## APZ42_012231, Aldehyde dehydrogenase family 8 member A1 in Daphnia magna

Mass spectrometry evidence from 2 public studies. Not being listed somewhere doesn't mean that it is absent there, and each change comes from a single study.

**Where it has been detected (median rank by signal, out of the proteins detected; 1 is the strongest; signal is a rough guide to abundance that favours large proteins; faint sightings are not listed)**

- whole organism	#670 of 2300 (1 study)
- whole body	#1100 of 4400 (1 study)
- gut	#1600 of 5000 (1 study)